# Delta and Notch-like epidermal growth factor-related receptor (Dner) in Mus musculus [Q8JZM4]

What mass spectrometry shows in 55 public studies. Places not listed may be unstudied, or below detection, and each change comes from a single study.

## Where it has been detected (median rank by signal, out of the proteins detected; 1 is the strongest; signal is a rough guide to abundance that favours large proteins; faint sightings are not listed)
• Purkinje cells: no. 360 of 2600 (1 study)
• cerebrospinal fluid: no. 320 of 1100 (7 studies, 170 to 500)
• MIN6 cells: no. 1200 of 8300 (1 study)
• cultured hippocampal neurons: no. 1900 of 4400 (1 study)
• cerebellum: no. 2300 of 5700 (8 studies, middle half 1800 to 2800)
• cortical neurons: no. 2600 of 6000 (5 studies, 1800 to 3900)
• primary neurons: no. 3300 of 9200 (1 study)
• cortical neurons (Mus musculus with West Nile virus): no. 2400 of 4800 (1 study)
• GT1-7 cells: no. 2200 of 3700 (1 study)
• quadriceps muscle: no. 2300 of 4000 (1 study)
• hippocampal neurons: no. 3300 of 7300 (2 studies, 2800 to 3900)
• olfactory bulb: no. 2900 of 5200 (2 studies, 2500 to 3400)
• thalamus: no. 4500 of 8800 (1 study)
• brain: no. 4100 of 6800 (14 studies, middle half 3500 to 4500)
• hippocampus: no. 4200 of 7300 (5 studies, 4000 to 4900)
• cerebral cortex: no. 4500 of 7200 (3 studies, 4200 to 4600)
• embryo head: no. 4700 of 7400 (1 study)
• striatum: no. 5100 of 7700 (2 studies, 4100 to 6100)
• spinal cord stem cell cultures: no. 5100 of 7700 (1 study)

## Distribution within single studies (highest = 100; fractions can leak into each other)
• cerebellum 100, hippocampus 31, cerebral cortex 28
• cerebellum 100, olfactory bulb 36, tectum 31, frontal cortex 30, down to hippocampus 19

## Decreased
• 4 weeks vs 1 week of age, in brain of C57BL/6J mice: 1.6-fold (n=9)
• oxaliplatin (50 uM, 48 h) vs vehicle, in cultured dorsal root ganglion explants of adult wild-type mice: 1.6-fold (n=4)

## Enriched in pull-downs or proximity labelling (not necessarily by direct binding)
• PSD95-TurboID in stratum oriens vs control TurboID, in biotinylated proteins captured from hippocampal CA1 of mice: 2.7-fold (n=4)
• PSD95-TurboID in stratum radiatum vs control TurboID, in biotinylated proteins captured from hippocampal CA1 of mice: 2.9-fold (n=4)
• anti-IgLON5 antibody-induced IgLON5 cluster proximity labeling vs control IgG labeling, in primary hippocampal neurons from wild-type neonatal mice cultured to DIV12, biotinylated by antibody-guided proximity labeling: 2.5-fold (n=4)

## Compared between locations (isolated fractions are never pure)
• cerebellum vs hippocampus, males, in Mus musculus synaptic membranes: 5.1-fold higher (n=4)
• cerebellum vs frontal cortex, in Mus musculus: 3.2-fold higher (n=8)
• kidney vs brain, in Mus musculus: 6.8-fold lower (n=2)
• liver vs brain, in Mus musculus: 5.6-fold lower (n=2)